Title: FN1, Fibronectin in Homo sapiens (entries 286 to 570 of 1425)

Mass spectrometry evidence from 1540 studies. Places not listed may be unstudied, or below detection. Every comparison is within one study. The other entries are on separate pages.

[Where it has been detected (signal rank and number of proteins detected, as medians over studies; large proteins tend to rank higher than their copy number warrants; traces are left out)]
- H4 cells | #310 of 5100 (1 study)
- ileum | #260 of 3500 (1 study)
- iPSC-derived cardiomyocytes | #300 of 4600 (8 studies, middle half 98 to 750)
- meninges | #230 of 2800 (2 studies, 72 to 390)
- KURAMOCHI cells | #310 of 5100 (1 study)
- diffuse intrinsic pontine glioma cells | #230 of 2600 (1 study)
- 1321N1 cells | #460 of 11000 (1 study)
- myotubes | #230 of 2500 (3 studies, 46 to 1200)
- liver microtissues | #160 of 1300 (1 study)
- ABC-1 cells | #270 of 3300 (1 study)
- high-grade glioma | #280 of 3500 (2 studies, 240 to 310)
- melanoma tumor | #240 of 2700 (1 study)
- cerebrospinal fluid (Homo sapiens with Streptococcus pneumoniae) | #60 of 160 (1 study)
- blood platelets | #240 of 2600 (4 studies, 140 to 420)
- occipital artery | #310 of 4200 (1 study)
- hTERT-BJ-5ta fibroblasts | #230 of 2300 (1 study)
- gingiva | #180 of 1400 (1 study)
- Hs 578T cells | #370 of 5600 (2 studies, 10 to 720)
- HFE145 cells | #240 of 2400 (1 study)
- skin dermal-epidermal junction | #150 of 920 (1 study)
- dental pulp | #140 of 870 (1 study)
- chorionic villus | #130 of 680 (1 study)
- ocular surface | #200 of 1600 (1 study)
- olfactory neuroepithelial cells | #270 of 2900 (1 study)
- SK-MEL-28 cells | #420 of 7000 (2 studies, 260 to 570)
- RPE1 cells | #280 of 3000 (5 studies, 29 to 450)
- aqueous humor | #140 of 740 (6 studies, 95 to 330)
- hepatic progenitor cells | #290 of 3400 (1 study)
- Kasumi-1 cells | #390 of 5900 (1 study)
- ERα-CALUX cells | #350 of 4700 (1 study)
- tubulointerstitium | #180 of 1300 (1 study)
- intracellular in epithelial cells (Pseudomonas aeruginosa with Homo sapiens) | #330 of 4200 (1 study)
- HPNE cells | #260 of 2600 (2 studies, 4 to 520)
- tumor pericytes | #390 of 5600 (1 study)
- aortic smooth muscle cells | #380 of 5300 (1 study)
- frontal lobe | #290 of 3000 (1 study)
- right atrial appendage | #330 of 3900 (1 study)
- gingival epithelial cells | #180 of 1100 (1 study)
- KGN cells | #340 of 4100 (3 studies, 140 to 370)
- cultured adipocytes | #410 of 6000 (1 study)
- pelvis bone marrow | #400 of 5500 (1 study)
- NCI-H1650 cells | #320 of 3300 (1 study)
- N/TERT keratinocytes | #380 of 4700 (1 study)
- luminal progenitor cells | #420 of 5800 (1 study)
- induced hepatocytes | #430 of 5900 (1 study)
- muscle-tendon tissue | #320 of 3000 (1 study)
- brain | #410 of 5100 (3 studies, 320 to 860)
- Caco-2 cells (Homo sapiens with Severe acute respiratory syndrome coronavirus 2) | #420 of 5100 (4 studies, 56 to 1100)
- teratoma | #340 of 3400 (1 study)
- myocardium | #320 of 2800 (1 study)
- left atrium | #430 of 5300 (1 study)
- bronchial epithelial cells | #380 of 3700 (3 studies, 120 to 1200)
- prostate | #310 of 2500 (4 studies, 98 to 510)
- bone marrow mesenchymal progenitor cells | #370 of 3500 (1 study)
- kidney cortex | #430 of 4600 (2 studies, 320 to 540)
- heart | #310 of 2400 (6 studies, 64 to 980)
- stem cell-derived cardiomyocyte aggregates | #400 of 4000 (1 study)
- vitreous humor | #150 of 560 (3 studies, 47 to 220)
- gastric tumor tissue immune cells | #260 of 1600 (1 study)
- pancreatic duct-like organoids | #460 of 5200 (2 studies, 420 to 510)
- interventricular septum | #480 of 5400 (1 study)
- cerebellar cortex | #180 of 790 (1 study)
- distal colon | #260 of 1600 (1 study)
- epidermal keratinocytes | #360 of 2900 (3 studies, 190 to 2300)
- testicular peritubular cells | #340 of 2600 (2 studies, 310 to 360)
- rectal cancer | #430 of 4000 (1 study)
- low-grade serous ovarian carcinoma cell lines | #500 of 5500 (1 study)
- gastric tumor tissue | #260 of 1500 (1 study)
- liver | #470 of 4700 (21 studies, middle half 160 to 560)
- vertebral bone | #130 of 360 (1 study)
- Caki-1 cells | #370 of 2800 (2 studies, 300 to 450)
- cerebral arteries | #150 of 430 (1 study)
- kidney tubules | #500 of 5000 (1 study)
- OVCAR-8 cells | #560 of 6000 (3 studies, 190 to 3000)
- CD4+CCR6- T cells | #520 of 5000 (1 study)
- sputum | #200 of 740 (4 studies, 41 to 450)
- saliva | #210 of 770 (7 studies, 160 to 550)
- endometrial stromal cells | #260 of 1300 (1 study)
- thyroid | #330 of 1900 (3 studies, 68 to 760)
- right atrium | #540 of 5200 (2 studies, 510 to 580)
- ARPE-19 cells | #610 of 6600 (2 studies, 42 to 1200)
- tumor-associated macrophages | #510 of 4700 (2 studies, 430 to 600)
- proximal colon | #300 of 1600 (1 study)
- Huh7 cells (Homo sapiens with Dengue virus) | #330 of 1800 (1 study)
- cytotrophoblast progenitor cells | #420 of 2900 (1 study)
- gastric cancer cell lines | #680 of 7500 (1 study)
- blood plasma (Homo sapiens with Severe acute respiratory syndrome coronavirus 2) | #130 of 290 (1 study)
- ovary | #470 of 3600 (2 studies, 330 to 620)
- anterior lens capsule | #580 of 5500 (1 study)
- Merkel cell carcinoma xenograft tumor (Homo sapiens with Mus musculus) | #840 of 11000 (1 study)
- heart left ventricle | #450 of 3100 (5 studies, 320 to 950)
- left ventricle myocardium | #340 of 1800 (2 studies, 240 to 450)
- DAOY cells | #630 of 5900 (2 studies, 600 to 650)
- feces | #200 of 610 (1 study)
- honeycomb cyst airway | #490 of 3500 (1 study)
- pancreas | #560 of 4500 (5 studies, 280 to 2200)
- red blood cells | #230 of 760 (3 studies, 64 to 420)
- skeletal muscle interstitial fluid | #160 of 380 (1 study)
- white matter | #550 of 4100 (2 studies, 370 to 730)
- HepG2 cells | #690 of 6400 (18 studies, middle half 340 to 1200)
- RCC4 cells | #680 of 6300 (1 study)
- Huh7 cells (Homo sapiens with MERS coronavirus) | #720 of 6900 (1 study)
- iris | #460 of 2800 (1 study)
- CD8+ T cells | #390 of 2000 (2 studies, 260 to 520)
- RPTEC/TERT1 cells | #510 of 3300 (2 studies, 470 to 540)
- transplanted colon organoids | #600 of 4700 (1 study)
- pheochromocytoma cells | #530 of 3600 (1 study)
- kidney perfusate | #160 of 310 (1 study)
- CA1 region of hippocampus | #660 of 5300 (1 study)
- acute myeloid leukemia cells | #600 of 4300 (1 study)
- HepAD38 cells | #600 of 4400 (1 study)
- esophagus | #480 of 2800 (6 studies, 130 to 1300)
- intestine | #450 of 2400 (2 studies, 110 to 790)
- cancer-associated fibroblasts | #780 of 6700 (2 studies, 21 to 1500)
- epidermis | #440 of 2100 (2 studies, 230 to 640)
- SK-OV-3 cells | #640 of 4400 (4 studies, 330 to 1500)
- stem cell-derived islets | #660 of 4700 (1 study)
- intermediate monocytes | #620 of 4100 (1 study)
- SNU-423 cells | #790 of 6600 (1 study)
- Huh7 cells | #810 of 6900 (11 studies, middle half 310 to 1300)
- colorectal adenoma | #710 of 5200 (2 studies, 600 to 820)
- U-87 MG cells | #710 of 5200 (4 studies, 350 to 3200)
- peripheral blood mononuclear cells | #780 of 6100 (4 studies, 120 to 2300)
- left ventricle | #720 of 5000 (5 studies, 270 to 1100)
- Huh7 xenograft tumor (Homo sapiens with Mus musculus) | #680 of 4400 (1 study)
- umbilical vein endothelial cells | #760 of 5400 (5 studies, 54 to 1400)
- soleus muscle | #620 of 3600 (1 study)
- 786-O cells | #430 of 1600 (3 studies, 44 to 490)
- Huh1 cells | #820 of 5900 (2 studies, 110 to 1500)
- terminal ileum | #420 of 1500 (1 study)
- OMM2.3 cells | #620 of 3300 (1 study)
- OE33 cells | #800 of 5500 (1 study)
- brain capillary | #220 of 390 (1 study)
- tonsil | #660 of 3600 (2 studies, 300 to 1000)
- skeletal muscle organoids | #340 of 920 (1 study)
- monocyte-derived macrophages | #740 of 4400 (6 studies, 15 to 3400)
- saliva (microbial community with Homo sapiens) | #370 of 1100 (1 study)
- HFE cells | #460 of 1700 (1 study)
- A1847 cells | #750 of 4400 (1 study)
- kidney organoids | #710 of 3800 (2 studies, 320 to 1100)
- low-density neutrophils | #640 of 3100 (1 study)
- reticulocytes | #390 of 1200 (1 study)
- embryo | #400 of 1200 (1 study)
- breast milk | #250 of 460 (1 study)
- midbrain organoids | #780 of 4400 (2 studies, 48 to 1500)
- H1299 cells | #1000 of 7300 (3 studies, 560 to 4000)
- AC16 cells | #950 of 6500 (2 studies, 330 to 1600)
- SNU-387 cells | #940 of 6300 (2 studies, 240 to 1600)
- cortical organoids | #660 of 3000 (2 studies, 630 to 680)
- A673 cells | #920 of 5900 (2 studies, 62 to 1800)
- Hep3B2.1-7 cells | #970 of 6600 (1 study)
- cholangiocytes | #1000 of 7500 (1 study)
- Calu-3 cells | #1100 of 7400 (2 studies, 470 to 1700)
- BT-549 cells | #960 of 5900 (4 studies, 68 to 2100)
- K029A cells | #1000 of 6600 (1 study)
- alveolar type 2 epithelial cells | #650 of 2600 (1 study)
- outer foreskin | #320 of 600 (1 study)
- retinal pigment epithelium | #1100 of 7100 (1 study)
- lens | #410 of 980 (1 study)
- HFF cells infected with parasites (Toxoplasma gondii with Homo sapiens) | #830 of 4000 (1 study)
- small airway | #680 of 2600 (1 study)
- 293T cells | #1200 of 7600 (1 study)
- HL-60 cells | #970 of 5400 (3 studies, 110 to 3200)
- naive T cells | #990 of 5400 (1 study)
- SF188 cells | #710 of 2800 (1 study)
- 293T cells (Homo sapiens with Severe acute respiratory syndrome coronavirus 2) | #1200 of 7600 (1 study)
- exocrine pancreas | #1100 of 6700 (1 study)
- primary hepatocytes | #1000 of 5400 (2 studies, 690 to 1300)
- cerebellar white matter | #410 of 890 (1 study)
- WPMY-1 cells | #770 of 3100 (1 study)
- CHME3 cells | #870 of 3800 (1 study)
- germinal vesicle oocytes | #1100 of 6000 (1 study)
- prefrontal cortex | #1300 of 8500 (1 study)
- skeletal muscle | #680 of 2300 (14 studies, middle half 470 to 1000)
- RPMI-8226 cells | #1000 of 4900 (3 studies, 620 to 2100)
- embryonic stem cells | #1200 of 6900 (3 studies, 240 to 2100)
- dorsal subventricular zone | #410 of 770 (1 study)
- Caco-2 cells | #1000 of 4900 (6 studies, 56 to 2400)
- leukocytes | #440 of 880 (1 study)
- type 2 skeletal muscle fibers | #660 of 1900 (1 study)
- maternal-fetal contact region | #530 of 1200 (1 study)
- trophoblast stem cells | #1100 of 5200 (2 studies, 70 to 2100)
- spinal cord | #440 of 820 (1 study)
- inner foreskin | #370 of 580 (1 study)
- keratinocytes | #970 of 4000 (5 studies, 310 to 1900)
- ascending colon | #730 of 2300 (1 study)
- JJN-3 cells | #1400 of 8400 (1 study)
- tumor interstitial fluid | #570 of 1400 (2 studies, 240 to 910)
- lung airway cells | #600 of 1500 (1 study)
- Calu-3 cells (Homo sapiens with Severe acute respiratory syndrome coronavirus 2) | #1400 of 7500 (2 studies, 1000 to 1700)
- hepatocytes | #950 of 3500 (7 studies, 600 to 2100)
- VL-17A cells | #1300 of 6100 (1 study)
- skeletal muscle fibers | #760 of 2200 (7 studies, 380 to 1000)
- granulosa cells | #1000 of 4000 (4 studies, 210 to 1500)
- hCMEC/D3 cells | #1200 of 5500 (2 studies, 910 to 1500)
- HSMM-C3 cells | #1100 of 4100 (1 study)
- dental plaque (microbial community with Homo sapiens) | #830 of 2500 (1 study)
- anus | #840 of 2600 (1 study)
- LNCaP cells | #1300 of 6000 (7 studies, 65 to 2700)
- SK-N-BE(2) cells | #1300 of 6000 (1 study)
- colon goblet cells | #1400 of 6800 (1 study)
- type 1 skeletal muscle fibers | #740 of 1900 (1 study)
- LX-2 cells | #1500 of 7300 (2 studies, 1100 to 1800)
- ChiPS4 cells | #1100 of 3900 (1 study)
- U2OS cells | #1400 of 6600 (13 studies, middle half 680 to 2100)
- hippocampus | #1100 of 4200 (3 studies, 910 to 2200)
- tear fluid | #910 of 2700 (6 studies, 370 to 1600)
- 451Lu cells | #1100 of 4000 (1 study)
- OCI-Ly1 cells | #1600 of 7900 (1 study)
- SiHa cells (Homo sapiens with Human papillomavirus type 16) | #1100 of 3900 (1 study)
- Huh-7 Lunet cells | #930 of 2700 (1 study)
- RD cells | #1600 of 7700 (2 studies, 1200 to 2000)
- cerebral organoids | #1500 of 6500 (6 studies, 93 to 2700)
- limbal epithelial stem cells | #1200 of 4100 (1 study)
- T47D cells | #1400 of 5800 (2 studies, 330 to 2500)
- MO3.13 cells | #810 of 1800 (4 studies, 490 to 1500)
- feces (microbial community with Homo sapiens) | #750 of 1600 (1 study)
- MDA-MB-231 cells | #1300 of 4800 (22 studies, middle half 780 to 2100)
- premotor cortex | #1200 of 3700 (1 study)
- RH36 cells | #1300 of 4300 (1 study)
- BJ fibroblasts | #960 of 2500 (1 study)
- SK-HEP-1 cells | #1200 of 3600 (1 study)
- QH cells | #1200 of 3500 (1 study)
- monocytes (Homo sapiens with Zika virus) | #1000 of 2800 (1 study)
- duodenum | #720 of 1300 (2 studies, 560 to 880)
- T24 cells | #1300 of 4400 (4 studies, 240 to 1900)
- SU.86.86 cells | #1800 of 7900 (1 study)
- naive pluripotent stem cells | #1300 of 4300 (1 study)
- iPSC-derived retinal pigment epithelium | #1800 of 7600 (1 study)
- BPH1 cells | #810 of 1600 (1 study)
- HepaRG cells | #960 of 2200 (1 study)
- C3A cells | #1200 of 3400 (1 study)
- ML-2 cells | #1600 of 5800 (1 study)
- Jurkat cells | #1700 of 6500 (5 studies, 660 to 4400)
- induced regulatory T cells | #1300 of 3500 (1 study)
- cerebral cortex | #1600 of 5500 (5 studies, 580 to 2300)
- monocytes | #1300 of 3900 (1 study)
- dermal interstitial fluid | #770 of 1300 (1 study)
- SK-N-SH cells (Homo sapiens with West Nile virus) | #1200 of 3200 (1 study)
- ACH-3P cells | #1100 of 2600 (1 study)
- ventricular zone | #1100 of 2600 (1 study)
- A549 cells (Homo sapiens with Simian adenovirus Y25 with Severe acute respiratory syndrome coronavirus 2) | #1700 of 6400 (1 study)
- HMEC-1 cells | #1300 of 3300 (1 study)
- peripheral blood AML blasts | #1600 of 5500 (1 study)
- jejunal mucosa | #1800 of 6400 (1 study)
- SK-N-SH cells | #1300 of 3300 (1 study)
- pancreatic islets | #1500 of 4700 (3 studies, 720 to 1700)
- SH-SY5Y cells | #2100 of 8400 (5 studies, 930 to 4600)
- KG-1a cells | #1800 of 6000 (1 study)
- A-498 cells | #1700 of 5300 (2 studies, 880 to 2500)
- A549 cells (Homo sapiens with Severe acute respiratory syndrome coronavirus 2) | #1800 of 6000 (2 studies, 1200 to 2300)
- olfactory bulb | #1300 of 3300 (1 study)
- NUGC-4 cells | #1100 of 2300 (1 study)
- upper respiratory tract swabs (Homo sapiens with Severe acute respiratory syndrome coronavirus 2) | #800 of 1200 (1 study)
- Flp-In T-REx 293 cells | #2100 of 8300 (1 study)
- circulating osteoprogenitor cells | #1200 of 2900 (1 study)
- skin organoid epidermis | #2000 of 7100 (1 study)
- BT-20 cells | #2100 of 8100 (1 study)
- prostate cancer organoids | #2000 of 7100 (1 study)
- perirhinal cortex | #1700 of 4900 (1 study)
- Huh7 cells (Homo sapiens with Poliovirus) | #1000 of 1800 (1 study)
- thymus | #1300 of 3100 (1 study)
- SEM cells | #2200 of 8100 (1 study)
- SaOS-2 cells | #1800 of 5400 (2 studies, 10 to 3600)
- A549-ACE2 cells (Homo sapiens with Severe acute respiratory syndrome-related coronavirus) | #1900 of 5700 (1 study)
- THP-1 cells | #1600 of 4400 (5 studies, 1100 to 3000)
- iPSC-derived macrophages | #1800 of 5300 (3 studies, 750 to 2800)
- esophageal epithelium | #1300 of 2500 (1 study)
- 2-cell embryo | #2000 of 6100 (1 study)
- A549-ACE2 cells | #2000 of 6000 (2 studies, 1900 to 2100)
- HT-1080 cells | #1700 of 4200 (3 studies, 1300 to 2600)
- SW1990 cells | #2200 of 7000 (1 study)
- SW480 cells | #1900 of 5200 (3 studies, 220 to 4200)
- stratum corneum | #1600 of 3500 (1 study)
- A549 cells | #2200 of 6500 (22 studies, middle half 1400 to 2900)
- peripheral blood leukemia cells | #2000 of 5600 (3 studies, 1500 to 2200)
- MCF7 cells | #2400 of 7700 (10 studies, middle half 1300 to 4100)
- A549-ACE2 cells (Homo sapiens with Severe acute respiratory syndrome coronavirus 2) | #2100 of 5700 (3 studies, 1700 to 2600)
- HAP1 cells | #2400 of 7200 (6 studies, 820 to 4800)
- THP-1 macrophages | #2000 of 5200 (4 studies, 1200 to 3400)
- dermal microvascular endothelial cells | #2300 of 6700 (2 studies, 45 to 4500)
- colorectal cancer organoids | #2200 of 6400 (1 study)
- CaOV3 cells | #2000 of 5000 (1 study)
- SK-N-SH cells (Homo sapiens with Japanese encephalitis virus) | #1600 of 3200 (1 study)
- MD55A3 cells | #2500 of 7700 (1 study)